Baseline immunodepleted serum proteins in advanced melanoma patients who later responded or did not respond to anti-PD1 therapy (human)

Serum was collected from advanced melanoma patients at the start of anti-PD1 immunotherapy. Patients were afterwards grouped as responders or non-responders according to clinical outcome. Anti-PD1 antibodies block the PD-1 checkpoint receptor on T cells to restore antitumour immune responses. The serum was depleted of its twelve most abundant proteins and then analysed by label-free shotgun proteomics, with the aim of finding markers that predict response before treatment.

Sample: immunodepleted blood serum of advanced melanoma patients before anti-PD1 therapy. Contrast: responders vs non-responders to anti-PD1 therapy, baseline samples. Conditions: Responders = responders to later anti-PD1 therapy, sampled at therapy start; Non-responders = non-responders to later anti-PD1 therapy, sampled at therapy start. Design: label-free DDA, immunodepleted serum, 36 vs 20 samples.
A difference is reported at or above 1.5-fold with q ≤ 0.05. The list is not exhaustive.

Of 261 proteins compared, 1 was higher and none lower in “Responders” than in “Non-responders”.

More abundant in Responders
* F12, Coagulation factor XII [1.8×]

Coagulation factor XII is higher at baseline in responders than in non-responders. It starts the contact activation pathway of coagulation and the kallikrein-kinin system. The difference is under twofold and levels overlap widely between individual patients, so it is a candidate marker, not a reliable predictor on its own.